**SNARE-associated protein Snapin (Snapin) in Mus musculus**

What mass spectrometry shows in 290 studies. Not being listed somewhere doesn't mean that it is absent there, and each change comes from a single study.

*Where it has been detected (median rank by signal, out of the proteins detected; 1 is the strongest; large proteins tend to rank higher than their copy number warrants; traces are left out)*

tendon; #160 of 2300 (1 study)
RAW264.7 cells (Mus musculus with Streptococcus suis); #220 of 2800 (1 study)
peritoneal macrophages; #1100 of 6800 (1 study)
mini-oocytes; #1100 of 6000 (1 study)
splenic red pulp macrophages; #1400 of 6400 (1 study)
frontal cortex; #1200 of 4200 (1 study)
liver-recruited macrophages; #1400 of 4600 (1 study)
intestinal epithelial cells; #1900 of 7300 (1 study)
hepatoma cells; #2100 of 8600 (1 study)
hippocampal neurons; #2100 of 8000 (1 study)
spinal cord stem cell cultures; #2300 of 7700 (1 study)
renal proximal tubule cells; #1200 of 2000 (1 study)
RAW264.7 cells; #2000 of 5300 (3 studies, 1100 to 4300)
primary myoblasts; #2100 of 6000 (1 study)
Hepa 1-6 cells; #2100 of 6100 (2 studies, 1000 to 3200)
full-grown oocytes; #1800 of 4200 (1 study)
alveolar macrophages; #1800 of 4000 (1 study)
AML cells; #2200 of 5600 (1 study)
primary hepatocytes; #2000 of 4900 (2 studies, 1300 to 2800)
mast cells; #2400 of 6600 (1 study)
BV-2 cells; #2500 of 7100 (2 studies, 2200 to 2800)
embryonic cerebral cortex; #2400 of 6200 (2 studies, 1500 to 3300)
astrocytes; #2400 of 6400 (2 studies, 1400 to 3500)
intestine; #2700 of 7800 (2 studies, 2000 to 3500)
round spermatids; #2500 of 6100 (2 studies, 2000 to 3000)
peripheral nerve; #1800 of 2900 (1 study)
pancreatic cancer cells; #2700 of 7100 (1 study)
cortex; #2700 of 6700 (1 study)
macrophages; #2500 of 5500 (2 studies, 1700 to 3300)
gonadal white adipocytes; #3000 of 7600 (1 study)
hypothalamus; #3000 of 7100 (3 studies, 2800 to 3300)
dorsal root ganglion; #3200 of 7900 (3 studies, 2400 to 5700)
hematopoietic progenitor cells; #2900 of 6600 (1 study)
dentate gyrus; #2500 of 4700 (1 study)
cortical neurons; #2800 of 6000 (5 studies, 2200 to 3300)
intestinal crypts; #2300 of 4100 (1 study)
brain endothelial cells; #3000 of 6400 (2 studies, 2900 to 3000)
sciatic nerve; #3000 of 6400 (5 studies, 1800 to 5000)
calvarial osteoblasts; #2600 of 4800 (1 study)
C2C12 myotubes; #2300 of 3800 (3 studies, 590 to 2400)
bone marrow-derived macrophages; #3000 of 6200 (7 studies, 2100 to 4200)
pluripotent stem cells; #3100 of 7000 (1 study)
microglia; #3000 of 6300 (5 studies, 1900 to 3800)
visceral adipose tissue; #3000 of 6300 (2 studies, 1800 to 4200)
ovary; #3200 of 6900 (2 studies, 2100 to 4300)
sublingual gland; #2400 of 3900 (1 study)
retina; #2600 of 4500 (4 studies, 2100 to 3700)
cortical cultures; #2500 of 4200 (1 study)
heart; #2700 of 4800 (13 studies, middle half 2300 to 3100)
skeletal muscle; #3400 of 7500 (2 studies, 2900 to 3900)
gastruloids; #2800 of 5000 (1 study)
spermatocytes; #3300 of 7000 (1 study)
submandibular gland; #2400 of 3600 (1 study)
colon epithelium (Mus musculus with Citrobacter rodentium); #3100 of 6300 (1 study)
reprogrammed hepatocytes; #2400 of 3800 (1 study)
testis; #3500 of 7800 (2 studies, 3400 to 3600)
right ventricle; #2800 of 4800 (2 studies, 2700 to 2800)
NIH-3T3 cells; #3300 of 6800 (3 studies, 2700 to 4600)
B cells; #3300 of 6800 (2 studies, 3100 to 3500)
CD8+ T cells; #3300 of 6900 (6 studies, 2500 to 3900)
embryonic stem cells; #3000 of 5500 (14 studies, middle half 2400 to 3400)
cortical cultures (Mus musculus with Human alphaherpesvirus 1); #2600 of 4100 (1 study)
cardiac outflow tract; #3200 of 6200 (1 study)
CD4+ T cells; #3300 of 6600 (4 studies, 2500 to 4800)
MII oocytes; #3000 of 5200 (2 studies, 2500 to 3400)
striatum; #3000 of 5200 (4 studies, 2600 to 4100)
mIMCD3 cells; #3000 of 5500 (1 study)
left ventricle; #2900 of 4900 (3 studies, 2700 to 3400)
back skin; #2500 of 3600 (1 study)
B16 cells; #3100 of 5600 (1 study)
cultured hippocampal neurons; #2800 of 4400 (1 study)
soleus muscle; #2700 of 4200 (3 studies, 1300 to 3400)
glomerulus; #3400 of 6300 (3 studies, 2200 to 4400)
cardiomyocytes; #3200 of 5800 (2 studies, 2800 to 3700)
kidney; #3500 of 6700 (10 studies, middle half 3200 to 4000)
peritoneal exudate cells; #3000 of 4700 (1 study)
pancreas; #3700 of 7400 (2 studies, 3000 to 4300)
T cells; #3700 of 7400 (1 study)
liver; #3400 of 6400 (34 studies, middle half 2900 to 4100)
left atrium; #3100 of 5300 (2 studies, 2500 to 3800)
hippocampus; #3300 of 6000 (13 studies, middle half 3200 to 3700)
Th2 cells; #3600 of 7100 (1 study)
activated B cells; #3800 of 7800 (2 studies, 3600 to 4100)
subcutaneous adipose tissue; #3400 of 6200 (2 studies, 2400 to 4400)
lung adenocarcinoma cells; #3200 of 5500 (1 study)
embryonic fibroblasts; #3600 of 6800 (11 studies, middle half 2800 to 4000)
skin fibroblasts; #3200 of 5400 (1 study)
spleen; #4000 of 8200 (6 studies, 2800 to 4900)
corpus callosum; #3200 of 5100 (2 studies, 2400 to 3900)
cerebral cortex; #3700 of 6900 (6 studies, 2900 to 5700)
preosteoclasts; #3400 of 5600 (1 study)
fibroblasts; #3600 of 6400 (2 studies, 3300 to 3900)
B16-F10 cells; #3900 of 7400 (1 study)
brain; #3500 of 6000 (19 studies, middle half 2700 to 3900)
pancreatic islets; #3900 of 7200 (2 studies, 3000 to 4700)
colon epithelial cells; #3200 of 4700 (1 study)
spleen B cells; #3600 of 5900 (2 studies, 3200 to 4000)
glomeruli; #4600 of 9700 (1 study)
epididymal white adipose tissue; #3900 of 6700 (2 studies, 3800 to 4000)
MutuDC cells; #3800 of 6400 (1 study)
brown adipose tissue; #3700 of 6100 (3 studies, 3600 to 4700)
neocortex; #3400 of 5100 (1 study)
γδT17 cells; #3700 of 6100 (1 study)
lung; #3900 of 6800 (8 studies, middle half 3500 to 4300)
cancer-associated fibroblasts; #3600 of 5500 (1 study)
spermatogonia; #4100 of 7300 (1 study)
Ba/F3 cells; #3700 of 5700 (1 study)
cytotoxic T cells; #4000 of 6700 (4 studies, 3800 to 4100)
immortalized bone marrow-derived macrophages; #3400 of 4900 (2 studies, 2400 to 4400)
ML-1 cells; #4100 of 7100 (1 study)
neuroblastoma tumor; #4400 of 8200 (2 studies, 3000 to 5800)
late 1-cell embryo; #3600 of 5200 (2 studies, 3500 to 3600)
small cell lung cancer cells; #3700 of 5700 (1 study)
jejunum; #4300 of 7600 (2 studies, 3700 to 4900)
subcutaneous white adipose tissue; #3800 of 6100 (3 studies, 2800 to 4000)
hepatocytes; #4000 of 6600 (3 studies, 700 to 4100)
kidney glomerulus; #4600 of 8800 (1 study)
distal colon; #3900 of 6000 (1 study)
liver sinusoidal endothelial cells; #4100 of 6500 (1 study)
cerebellum; #4100 of 6500 (2 studies, 3800 to 4500)
ileum; #4100 of 6100 (1 study)
proximal colon; #4100 of 5900 (1 study)
kidney tubules; #4300 of 6600 (1 study)
gonadal adipose tissue; #4200 of 6400 (1 study)
stomach; #4700 of 8000 (2 studies, 4700 to 4800)
thymus; #4700 of 7900 (2 studies, 4400 to 5000)
podocytes; #4600 of 7400 (1 study)
primary neurons; #5200 of 9200 (1 study)
cultured microglia; #4600 of 7000 (1 study)
blood progenitor cells; #5000 of 8300 (1 study)
posterior presomitic mesoderm; #4900 of 7800 (1 study)
prefrontal cortex; #4500 of 6400 (1 study)
thalamus; #5300 of 8800 (1 study)
muscle stem cells; #4800 of 6900 (1 study)
colon; #5200 of 8200 (2 studies, 4900 to 5600)
anterior presomitic mesoderm; #5300 of 7800 (1 study)
somites; #5400 of 7800 (1 study)

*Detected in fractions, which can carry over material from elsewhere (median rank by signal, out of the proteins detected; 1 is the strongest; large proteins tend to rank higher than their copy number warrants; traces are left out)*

bone marrow, cytoplasm; #2100 of 8000 (1 study)
bone marrow, membranes; #2400 of 8500 (1 study)

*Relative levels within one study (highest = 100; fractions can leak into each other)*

BV-2 cells 100, microglia 26, cultured microglia 10
heart 100, liver 95, brain 94, kidney 63, down to bone marrow 24
dorsal root ganglion 100, sciatic nerve 98, dorsal spinal cord 61, paw skin 14
fractions of neural stem cells: cytosol 100, whole 94, nucleus 48
fractions of 4T1 cells: 2800 g pellet 100, large extracellular vesicles 84, blebbisomes 47, small extracellular vesicles 27, down to motile vesicles 12

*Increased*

DSS colitis day 10 vs healthy — decellularized extracellular matrix of colon from mice — 3.2× (n=5)
day 3 vs day 0 of reprogramming, CYLD-deficient — mouse embryonic fibroblasts and early iPSC colonies during reprogramming with Yamanaka factors — 2× (n=3)
epiblast-like stem cells (72 h) vs 2iL ground state — mouse E14Tg2a embryonic stem cells — quantified only in EpiLSC (n=3)
2iL to serum/LIF for 3 days vs 2iL — mouse E14Tg2a embryonic stem cells — quantified only in SL day 3 (n=3)
2i + LIF medium vs serum + LIF medium — 46C mouse embryonic stem cells — 1.5× (n=2)
differentiated enterocyte-like state (Wnt inhibition with IWP-2) vs crypt-like state (Wnt stimulation with CHIR99021) — mini-gut organoids grown from mouse Lgr5+ intestinal stem cells in Matrigel — 1.6× (n=3)
differentiated (Wnt inhibition, IWP-2) vs crypt-like (Wnt stimulation, CHIR99021) — mini-gut organoids grown in Matrigel from mouse Lgr5+ intestinal stem cells — 1.7× (n=3)
hepatocyte Tsc1 knockout with RagA GTP vs wild type — livers of adult female mice after 24 h fasting — 1.8× (n=4)
IgE and IL-4 vs untreated — cultured primary mouse mast cells — 1.6× (n=4)
4F mini-oocytes (day 21) vs in vivo fully grown oocytes — oocyte-like cells (mini-oocytes) induced in culture from mouse embryonic stem cells vs fully grown oocytes collected from ovaries of mice — 2.5× (n=3)
8F mini-oocytes (day 21) vs in vivo fully grown oocytes — oocyte-like cells (mini-oocytes) induced in culture from mouse embryonic stem cells vs fully grown oocytes collected from ovaries of mice — 2.4× (n=3)
Mov10l1 conditional knockout vs littermate control — testes of adult mice — 2.7× (n=5)

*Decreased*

LPS + IL-4 stimulation vs naive — primary B cells from mouse lymph nodes, activated in culture — 2.1× (n=3)
TLR9 ligand added vs none, in wild-type B cells stimulated with anti-IgM and anti-CD40 — splenic CD23+ B cells from mice, purified and stimulated in vitro — 1.3× (n=4)
anti-CD40 (40 h) vs naive — B cells purified from lymph nodes of adult C57BL/6 mice — 2.5× (n=3)
Compound 27 Elovl1 inhibitor (7 days) vs vehicle — membrane fraction of bone marrow cells from INR leukemic mice co-cultured with bone marrow endothelial cells — 2.9× (n=3)
wild-type C. rodentium-attached cells (6 dpi) vs uninfected — EpCAM+ colonic epithelial cells sorted from distal colon of C57BL/6 mice — 1.7× (n=3)
CRM12 C. rodentium-attached cells (6 dpi) vs uninfected — EpCAM+ colonic epithelial cells sorted from distal colon of C57BL/6 mice — 1.7× (n=3)
C. rodentium-attached vs non-attached cells, CRM12 infection at 6 dpi — EpCAM+ colonic epithelial cells sorted from distal colon of C57BL/6 mice — 1.5× (n=3)
Clpp knockout vs control, both with non-targeting siRNA — immortalized mouse embryonic fibroblasts — quantified only in control (n=3)
Lonp1 siRNA knockdown (48 h) vs non-targeting siRNA — immortalized mouse embryonic fibroblasts — quantified only in control (n=3)
dTAG-V1 (24 h) vs DMSO — ZFP143-FKBP knock-in E14 mouse embryonic stem cells — 3.1× (n=4)
extracellular Kdo2-lipid A (1 ng/mL, 24 h) vs untreated — immortalized bone-marrow-derived macrophages from mice — quantified only in Untreated (n=3)
Mycobacterium tuberculosis infection (MOI 5, 24 h) vs uninfected — J774.2 mouse macrophage cells — 2.1× (n=3)
24 h 2D culture of primary hepatocytes vs whole liver — primary hepatocytes isolated from liver of adult male C57BL/6NTac mice and 2D-cultured vs liver of adult male C57BL/6NTac mice — 2.4× (n=8)
Ddx41 KI/KI knock-in vs wild type — retina of mice — 1.6× (n=3)

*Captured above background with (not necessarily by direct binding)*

LysoTag lysosome IP vs mock IP, wild-type VPS35 — anti-HA pull-downs from immortalized mouse embryonic fibroblasts — quantified only in WT lysosome IP (n=6)
LysoTag lysosome IP vs mock IP, VPS35 D620N — anti-HA pull-downs from immortalized mouse embryonic fibroblasts — quantified only in D620N lysosome IP (n=6)
LysoTag (L+) lysosome IP vs control (L-) IP — lysosome immunoprecipitates from liver of adult mice — 120× (n=3)
TMEM192-3xHA anti-HA LysoIP vs untagged background, cells without human APOE — anti-HA lysosome immunoprecipitates from mouse Neuro-2a neuroblastoma cells — 17× (n=3)
TMEM192-3xHA anti-HA LysoIP vs untagged background, cells expressing human APOE3 — anti-HA lysosome immunoprecipitates from mouse Neuro-2a neuroblastoma cells — 30× (n=3)
TMEM192-3xHA anti-HA LysoIP vs untagged background, cells expressing human APOE4 — anti-HA lysosome immunoprecipitates from mouse Neuro-2a neuroblastoma cells — 21× (n=3)

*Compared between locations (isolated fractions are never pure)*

MoVes vs large EVs — extracellular vesicles from mouse 4T1 breast cancer cells — 8× lower (n=3)
dorsal spinal cord vs dorsal root ganglia — Mus musculus — 1.6× lower (n=6)
kidney vs liver, ZT4 — Mus musculus nuclear extract — 1.6× higher (n=3)
lung vs liver, ZT7 — Mus musculus nuclear extract — 2.1× higher (n=3)
nucleus vs whole cell input — mouse neural stem cells — 1.9× lower (n=4)
nucleus vs cytosol — mouse neural stem cells — 2.1× lower (n=4)
pDC vs cDC2 — Mus musculus — 5.1× higher (n=4)

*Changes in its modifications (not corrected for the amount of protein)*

S10 phosphorylation (Q9Z266): insulin (100 nM, 10 min) vs no insulin, in control cells — mouse 3T3-L1 adipocytes differentiated in culture — 2.8× lower (n=6)
S10 phosphorylation (Q9Z266): insulin (100 nM, 10 min) vs no insulin, in dexamethasone-treated cells — mouse 3T3-L1 adipocytes differentiated in culture — 4.9× lower (n=4)
S10 phosphorylation (Q9Z266): insulin (100 nM, 10 min) vs no insulin, in MPQ-treated cells — mouse 3T3-L1 adipocytes differentiated in culture — 2.7× lower (n=4)
S10 phosphorylation (Q9Z266): dexamethasone vs untreated, both insulin-stimulated — mouse 3T3-L1 adipocytes differentiated in culture — 2.7× lower (n=4)
S133 phosphorylation (Q9Z266): insulin stimulation vs no insulin, both untreated — 3T3-L1 adipocytes differentiated in culture from fibroblasts — 2.2× higher (n=4)
S133 phosphorylation (Q9Z266): insulin (100 nM, 10 min) vs no insulin, in control cells — mouse 3T3-L1 adipocytes differentiated in culture — 1.7× higher (n=6)
S133 phosphorylation (Q9Z266): insulin (100 nM, 10 min) vs no insulin, in dexamethasone-treated cells — mouse 3T3-L1 adipocytes differentiated in culture — 2× higher (n=4)
S133 phosphorylation (Q9Z266): insulin (100 nM, 10 min) vs no insulin, in MPQ-treated cells — mouse 3T3-L1 adipocytes differentiated in culture — 2.2× higher (n=4)
T14 phosphorylation (Q9Z266): LY2090314 (100 nM, 20 min) vs DMSO — mouse 3T3-L1 adipocytes differentiated in culture — 2.1× lower (n=4)